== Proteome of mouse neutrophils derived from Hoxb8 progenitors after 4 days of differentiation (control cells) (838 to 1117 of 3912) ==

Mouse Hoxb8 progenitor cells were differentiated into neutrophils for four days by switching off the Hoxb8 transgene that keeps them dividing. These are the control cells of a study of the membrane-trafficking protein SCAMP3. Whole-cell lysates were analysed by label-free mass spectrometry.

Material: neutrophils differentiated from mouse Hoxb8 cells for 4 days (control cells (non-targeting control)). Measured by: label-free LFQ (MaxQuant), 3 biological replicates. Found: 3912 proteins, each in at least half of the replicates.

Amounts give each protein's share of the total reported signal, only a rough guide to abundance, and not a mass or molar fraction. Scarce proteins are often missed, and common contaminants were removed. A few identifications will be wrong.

Mical1 ([F-actin]-monooxygenase MICAL1): 0.015%; Psmb3 (Proteasome subunit beta type-3): 0.015%; Fbl (rRNA 2'-O-methyltransferase fibrillarin): 0.015%; Ano10 (Anoctamin-10): 0.015%; Apobr (Apolipoprotein B receptor): 0.015%; Arfgef1 (Brefeldin A-inhibited guanine nucleotide-exchange protein 1): 0.015%; Api5 (Apoptosis inhibitor 5): 0.015%; Actr1a (Alpha-centractin): 0.015%; Psmc1 (26S proteasome regulatory subunit 4): 0.015%; Tmem43 (Transmembrane protein 43): 0.015%; Pstpip1 (Proline-serine-threonine phosphatase-interacting protein 1): 0.015%; Arcn1 (Coatomer subunit delta): 0.015%; Snrpe (Small nuclear ribonucleoprotein E): 0.015%.
Mtch2 (Mitochondrial carrier homolog 2): 0.015%; Ctsb (Cathepsin B): 0.015%; Adgre5 (Adhesion G protein-coupled receptor E5): 0.015%; Scarb1 (Scavenger receptor class B member 1): 0.015%; Pcmt1 (Protein-L-isoaspartate(D-aspartate) O-methyltransferase): 0.015%; Wipf1 (WAS/WASL-interacting protein family member 1): 0.015%; Bax (Apoptosis regulator BAX): 0.015%; Nup155 (Nuclear pore complex protein Nup155): 0.015%; Klc4 (Kinesin light chain 4): 0.015%; Sgpl1 (Sphingosine-1-phosphate lyase 1): 0.015%; Purb (Transcriptional regulator protein Pur-beta): 0.015%; Dync1h1 (Cytoplasmic dynein 1 heavy chain 1): 0.015%; Lsp1 (Lymphocyte-specific protein 1): 0.015%.
Kcnab2 (Voltage-gated potassium channel subunit beta-2): 0.014%; Septin2 (Septin-2): 0.014%; Rps23 (Small ribosomal subunit protein uS12): 0.014%; Lbp (Lipopolysaccharide-binding protein): 0.014%; Nmt1 (Glycylpeptide N-tetradecanoyltransferase 1): 0.014%; Esyt2 (Extended synaptotagmin-2): 0.014%; Tmed7 (Transmembrane emp24 domain-containing protein 7): 0.014%; Ubr2 (E3 ubiquitin-protein ligase UBR2): 0.014%; Pdcd10 (Programmed cell death protein 10): 0.014%; Prkcsh (Glucosidase 2 subunit beta): 0.014%; Hmgn2 (Non-histone chromosomal protein HMG-17): 0.014%; Phgdh (D-3-phosphoglycerate dehydrogenase): 0.014%; Idh3b (Isocitrate dehydrogenase): 0.014%.
Lims1 (LIM and senescent cell antigen-like-containing domain protein 1): 0.014%; Siglec12 (Sialic acid-binding Ig-like lectin 12): 0.014%; Card9 (Caspase recruitment domain-containing protein 9): 0.014%; Mars1 (Methionine--tRNA ligase, cytoplasmic): 0.014%; Kif5b (Kinesin-1 heavy chain): 0.014%; Acyp1 (Acylphosphatase-1): 0.014%; Alg2 (Alpha-1,3/1,6-mannosyltransferase ALG2): 0.014%; Crnkl1 (Crooked neck-like protein 1): 0.014%; Degs1 (Sphingolipid delta(4)-desaturase DES1): 0.014%; Dpm1 (Dolichol-phosphate mannosyltransferase subunit 1): 0.014%; Tsn (Translin): 0.014%; Dnaja1 (DnaJ homolog subfamily A member 1): 0.014%; Hnrnpll (Heterogeneous nuclear ribonucleoprotein L-like): 0.014%.
Sf3b3 (Splicing factor 3B subunit 3): 0.014%; Aco2 (Aconitate hydratase, mitochondrial): 0.014%; Synj1 (Synaptojanin-1): 0.014%; Dgat1 (Diacylglycerol O-acyltransferase 1): 0.014%; Ddx39a (ATP-dependent RNA helicase DDX39A): 0.014%; Tmx3 (Protein disulfide-isomerase TMX3): 0.014%; Arhgef1 (Rho guanine nucleotide exchange factor 1): 0.014%; Psmb8 (Proteasome subunit beta type-8): 0.014%; Dhfr (Dihydrofolate reductase): 0.014%; Ap1g1 (AP-1 complex subunit gamma-1): 0.014%; Gbf1 (Golgi-specific brefeldin A-resistance guanine nucleotide exchange factor 1): 0.014%; Spcs2 (Signal peptidase complex subunit 2): 0.014%; Snrnp200 (U5 small nuclear ribonucleoprotein 200 kDa helicase): 0.014%.
Csnk2b (Casein kinase II subunit beta): 0.014%; Por (NADPH--cytochrome P450 reductase): 0.014%; Nherf1 (Na(+)/H(+) exchange regulatory cofactor NHE-RF1): 0.014%; Ppp2r5a (Serine/threonine-protein phosphatase 2A 56 kDa regulatory subunit alpha isoform): 0.014%; Acaa2 (3-ketoacyl-CoA thiolase, mitochondrial): 0.014%; Paics (Bifunctional phosphoribosylaminoimidazole carboxylase/phosphoribosylaminoimidazole succinocarboxamide synthetase): 0.014%; Raly (RNA-binding protein Raly): 0.014%; Snrpg (Small nuclear ribonucleoprotein G): 0.014%; Mcm6 (DNA replication licensing factor MCM6): 0.014%; Mcu (Calcium uniporter protein, mitochondrial): 0.013%; Pef1 (Peflin): 0.013%; Otub1 (Ubiquitin thioesterase OTUB1): 0.013%; Cycs (Cytochrome c, somatic): 0.013%.
Immt (MICOS complex subunit Mic60): 0.013%; Rac1/Rac3 (Ras-related C3 botulinum toxin substrate 1): 0.013%; Manf (Mesencephalic astrocyte-derived neurotrophic factor): 0.013%; Capns1 (Calpain small subunit 1): 0.013%; Ptrh2 (Peptidyl-tRNA hydrolase 2, mitochondrial): 0.013%; Dnajb11 (DnaJ homolog subfamily B member 11): 0.013%; Rtcb (RNA-splicing ligase RtcB homolog): 0.013%; Mob1a/Mob1b (MOB kinase activator 1A): 0.013%; Rps27 (Small ribosomal subunit protein eS27): 0.013%; Ddx6 (Probable ATP-dependent RNA helicase DDX6): 0.013%; Ogfr (Opioid growth factor receptor): 0.013%; Comtd1 (Catechol O-methyltransferase domain-containing protein 1): 0.013%; Lsm8 (U6 snRNA-associated Sm-like protein LSm8): 0.013%.
Nsdhl (Sterol-4-alpha-carboxylate 3-dehydrogenase, decarboxylating): 0.013%; Eif5 (Eukaryotic translation initiation factor 5): 0.013%; Top2b (DNA topoisomerase 2-beta): 0.013%; Rtn4 (Reticulon-4): 0.013%; Ddx17 (Probable ATP-dependent RNA helicase DDX17): 0.013%; Eci1 (Enoyl-CoA delta isomerase 1, mitochondrial): 0.013%; Arl6ip5 (PRA1 family protein 3): 0.013%; Vps13d (Vacuolar protein sorting 13D): 0.013%; Lonp1 (Lon protease homolog, mitochondrial): 0.013%; Pdcd6 (Programmed cell death protein 6): 0.013%; St13 (Hsc70-interacting protein): 0.013%; Arhgap15 (Rho GTPase-activating protein 15): 0.013%; Cisd2 (CDGSH iron-sulfur domain-containing protein 2): 0.013%.
Naxe (NAD(P)H-hydrate epimerase): 0.013%; H1-0 (Histone H1.0): 0.013%; Ogdh (2-oxoglutarate dehydrogenase complex component E1): 0.013%; Acap1 (Arf-GAP with coiled-coil, ANK repeat and PH domain-containing protein 1): 0.013%; Mapre2 (Microtubule-associated protein RP/EB family member 2): 0.013%; Rp2 (Protein XRP2): 0.013%; Mov10 (Putative helicase MOV-10): 0.013%; Pgm1 (Phosphoglucomutase-1): 0.013%; Arhgef6 (Rho guanine nucleotide exchange factor 6): 0.013%; Ap1m1 (AP-1 complex subunit mu-1): 0.013%; Rbm39 (RNA-binding protein 39): 0.013%; Psmd5 (26S proteasome non-ATPase regulatory subunit 5): 0.013%; Spcs3 (Signal peptidase complex subunit 3): 0.013%.
Sucla2 (Succinate--CoA ligase [ADP-forming] subunit beta, mitochondrial): 0.013%; Ms4a3 (Membrane-spanning 4-domains subfamily A member 3): 0.013%; Chmp7 (Charged multivesicular body protein 7): 0.013%; Dok3 (Docking protein 3): 0.013%; Rprd1b (Regulation of nuclear pre-mRNA domain-containing protein 1B): 0.013%; Elane (Neutrophil elastase): 0.013%; Tra2b (Transformer-2 protein homolog beta): 0.013%; Dcps (m7GpppX diphosphatase): 0.013%; Hadhb (Trifunctional enzyme subunit beta, mitochondrial): 0.013%; Hvcn1 (Voltage-gated hydrogen channel 1): 0.013%; Fus (RNA-binding protein FUS): 0.013%; Pmpca (Mitochondrial-processing peptidase subunit alpha): 0.013%; Ankrd44 (Serine/threonine-protein phosphatase 6 regulatory ankyrin repeat subunit B): 0.013%.
Ndufb10 (NADH dehydrogenase [ubiquinone] 1 beta subcomplex subunit 10): 0.013%; Rrm1 (Ribonucleoside-diphosphate reductase large subunit): 0.013%; Gpsm3 (G-protein-signaling modulator 3): 0.013%; Nans (N-acetylneuraminate-9-phosphate synthase): 0.013%; Tcn2 (Transcobalamin-2): 0.013%; Psmd6 (26S proteasome non-ATPase regulatory subunit 6): 0.013%; Dhx15 (ATP-dependent RNA helicase DHX15): 0.013%; Atp6v1f (V-type proton ATPase subunit F): 0.013%; Eif3c (Eukaryotic translation initiation factor 3 subunit C): 0.013%; Atl3 (Atlastin-3): 0.013%; Scamp3 (Secretory carrier-associated membrane protein 3): 0.013%; Ewsr1 (RNA-binding protein EWS): 0.013%; Psmc4 (26S proteasome regulatory subunit 6B): 0.013%.
Dpp3 (Dipeptidyl peptidase 3): 0.013%; Sdha (Succinate dehydrogenase [ubiquinone] flavoprotein subunit, mitochondrial): 0.013%; Dock8 (Dedicator of cytokinesis protein 8): 0.013%; Ap3d1 (AP-3 complex subunit delta-1): 0.013%; Eif3e (Eukaryotic translation initiation factor 3 subunit E): 0.013%; Pak1 (Serine/threonine-protein kinase PAK 1): 0.013%; Hexa (Beta-hexosaminidase subunit alpha): 0.012%; Ppid (Peptidyl-prolyl cis-trans isomerase D): 0.012%; Cope (Coatomer subunit epsilon): 0.012%; Rpl36 (Large ribosomal subunit protein eL36): 0.012%; Plod3 (Multifunctional procollagen lysine hydroxylase and glycosyltransferase LH3): 0.012%; Stt3b (Dolichyl-diphosphooligosaccharide--protein glycosyltransferase subunit STT3B): 0.012%; Eif3j1/Eif3j2 (Eukaryotic translation initiation factor 3 subunit J-A): 0.012%.
Srp72 (Signal recognition particle subunit SRP72): 0.012%; Galns (N-acetylgalactosamine-6-sulfatase): 0.012%; Ncapd2 (Condensin complex subunit 1): 0.012%; Tpp2 (Tripeptidyl-peptidase 2): 0.012%; Limd2 (LIM domain-containing protein 2): 0.012%; Me2 (NAD-dependent malic enzyme, mitochondrial): 0.012%; Farsa (Phenylalanine--tRNA ligase alpha subunit): 0.012%; Tubb1 (Tubulin beta-1 chain): 0.012%; Stoml2 (Stomatin-like protein 2, mitochondrial): 0.012%; Ap2b1 (AP-2 complex subunit beta): 0.012%; Elob (Elongin-B): 0.012%; Polr3d (DNA-directed RNA polymerase III subunit RPC4): 0.012%; Sord (Sorbitol dehydrogenase): 0.012%.
Rrbp1 (Ribosome-binding protein 1): 0.012%; Eif3a (Eukaryotic translation initiation factor 3 subunit A): 0.012%; Copb2 (Coatomer subunit beta'): 0.012%; Son (Protein SON): 0.012%; Pon2 (Serum paraoxonase/arylesterase 2): 0.012%; Srsf10 (Serine/arginine-rich splicing factor 10): 0.012%; Mboat7 (Membrane-bound acylglycerophosphatidylinositol O-acyltransferase MBOAT7): 0.012%; Prpf8 (Pre-mRNA-processing-splicing factor 8): 0.012%; Fis1 (Mitochondrial fission 1 protein): 0.012%; Stim1 (Stromal interaction molecule 1): 0.012%; Cers6 (Ceramide synthase 6): 0.012%; Lrg1 (Leucine-rich HEV glycoprotein): 0.012%; Aldh9a1 (4-trimethylaminobutyraldehyde dehydrogenase): 0.012%.
Cstdc6 (Cystatin domain containing 6): 0.012%; Srsf5 (Serine/arginine-rich splicing factor 5): 0.012%; H1-3 (Histone H1.3): 0.012%; Eif3d (Eukaryotic translation initiation factor 3 subunit D): 0.012%; Ppa1 (Inorganic pyrophosphatase): 0.012%; Atp5f1e (ATP synthase F(1) complex subunit epsilon, mitochondrial): 0.012%; Mthfd1 (C-1-tetrahydrofolate synthase, cytoplasmic): 0.012%; Vps26b (Vacuolar protein sorting-associated protein 26B): 0.012%; Fen1 (Flap endonuclease 1): 0.012%; Blmh (Bleomycin hydrolase): 0.012%; Psat1 (Phosphoserine aminotransferase): 0.012%; Vps4b (Vacuolar protein sorting-associated protein 4B): 0.012%; Lcp2 (Lymphocyte cytosolic protein 2): 0.012%.
Grm1 (Metabotropic glutamate receptor 1): 0.012%; Man2b2 (Epididymis-specific alpha-mannosidase): 0.012%; Copa (Coatomer subunit alpha): 0.012%; Nmral1 (NmrA-like family domain-containing protein 1): 0.012%; Cxcr2 (C-X-C chemokine receptor type 2): 0.012%; Nutf2 (Nuclear transport factor 2): 0.012%; Hdhd2 (Haloacid dehalogenase-like hydrolase domain-containing protein 2): 0.012%; Chd4 (Chromodomain-helicase-DNA-binding protein 4): 0.012%; Rab5a (Ras-related protein Rab-5A): 0.012%; G3bp1 (Ras GTPase-activating protein-binding protein 1): 0.012%; Gbe1 (1,4-alpha-glucan-branching enzyme): 0.012%; Txnl1 (Thioredoxin-like protein 1): 0.012%; Adh5 (Alcohol dehydrogenase class-3): 0.012%.
Ddx1 (ATP-dependent RNA helicase DDX1): 0.012%; Flot1 (Flotillin-1): 0.012%; Stam (Signal transducing adapter molecule 1): 0.012%; Nsfl1c (NSFL1 cofactor p47): 0.012%; Cyb5a (Cytochrome b5): 0.012%; Eif3i (Eukaryotic translation initiation factor 3 subunit I): 0.012%; Ube2k (Ubiquitin-conjugating enzyme E2 K): 0.012%; Utrn (Utrophin): 0.012%; Hdac1 (Histone deacetylase 1): 0.012%; Reep5 (Receptor expression-enhancing protein 5): 0.012%; Gpr84 (G-protein coupled receptor 84): 0.012%; Cybc1 (Cytochrome b-245 chaperone 1): 0.012%; Aimp2 (Aminoacyl tRNA synthase complex-interacting multifunctional protein 2): 0.012%.
Nsf (Vesicle-fusing ATPase): 0.012%; Tmem256 (Transmembrane protein 256): 0.012%; Ankrd22 (Ankyrin repeat domain-containing protein 22): 0.011%; Ebp (3-beta-hydroxysteroid-Delta(8),Delta(7)-isomerase): 0.011%; Psmd3 (26S proteasome non-ATPase regulatory subunit 3): 0.011%; Lrrfip1 (Leucine-rich repeat flightless-interacting protein 1): 0.011%; Lrpprc (Leucine-rich PPR motif-containing protein, mitochondrial): 0.011%; Ppp3r1 (Calcineurin subunit B type 1): 0.011%; Chordc1 (Cysteine and histidine-rich domain-containing protein 1): 0.011%; Rab44 (Ras-related protein Rab-44): 0.011%; Dnajc8 (DnaJ homolog subfamily C member 8): 0.011%; Acat2 (Acetyl-CoA acetyltransferase, cytosolic): 0.011%; Mcm4 (DNA replication licensing factor MCM4): 0.011%.
Akr1b1 (Aldo-keto reductase family 1 member B1): 0.011%; Bub3 (Mitotic checkpoint protein BUB3): 0.011%; Fcn2 (Ficolin-2): 0.011%; Pdha1 (Pyruvate dehydrogenase E1 component subunit alpha, somatic form, mitochondrial): 0.011%; Cdipt (CDP-diacylglycerol--inositol 3-phosphatidyltransferase): 0.011%; Tspan14 (Tetraspanin-14): 0.011%; Mpc2 (Mitochondrial pyruvate carrier 2): 0.011%; Mgl2 (Macrophage galactose N-acetyl-galactosamine specific lectin 2): 0.011%; Lig1 (DNA ligase 1): 0.011%; Olfml2b (Olfactomedin-like protein 2B): 0.011%; Snrpd2 (Small nuclear ribonucleoprotein Sm D2): 0.011%; Psmc5 (26S proteasome regulatory subunit 8): 0.011%; Rpl32 (Large ribosomal subunit protein eL32): 0.011%.
Ube2m (NEDD8-conjugating enzyme Ubc12): 0.011%; Unc13d (Protein unc-13 homolog D): 0.011%; Hdlbp (Vigilin): 0.011%; Vapb (Vesicle-associated membrane protein-associated protein B): 0.011%; Tollip (Toll-interacting protein): 0.011%; Fgr (Tyrosine-protein kinase Fgr): 0.011%; Snu13 (NHP2-like protein 1): 0.011%; Tmx1 (Thioredoxin-related transmembrane protein 1): 0.011%; Arl1 (ADP-ribosylation factor-like protein 1): 0.011%; Tln2 (Talin-2): 0.011%; Cuta (Protein CutA): 0.011%; Itgal (Integrin alpha-L): 0.011%; Ostc (Oligosaccharyltransferase complex subunit OSTC): 0.011%.
Cdk6 (Cyclin-dependent kinase 6): 0.011%; Septin7 (Septin-7): 0.011%; Rfc4 (Replication factor C subunit 4): 0.011%; Tm9sf3 (Transmembrane 9 superfamily member 3): 0.011%; Asah1 (Acid ceramidase): 0.011%; Pcyox1 (Prenylcysteine oxidase 1): 0.011%; Rbm8a (RNA-binding protein 8A): 0.011%; Oat (Ornithine aminotransferase, mitochondrial): 0.011%; Rab3d (Ras-related protein Rab-3D): 0.011%; Ncln (BOS complex subunit NCLN): 0.011%; Septin9 (Septin-9): 0.011%; Osbpl2 (Oxysterol-binding protein-related protein 2): 0.011%; Ap3s1 (AP-3 complex subunit sigma-1): 0.011%.
Sec11a (Signal peptidase complex catalytic subunit SEC11A): 0.011%; Nasp (Nuclear autoantigenic sperm protein): 0.011%; Nars1 (Asparagine--tRNA ligase, cytoplasmic): 0.011%; Rcsd1 (CapZ-interacting protein): 0.011%; Sec22b (Vesicle-trafficking protein SEC22b): 0.011%; Tmed4 (Transmembrane emp24 domain-containing protein 4): 0.011%; Atp6v1d (V-type proton ATPase subunit D): 0.011%.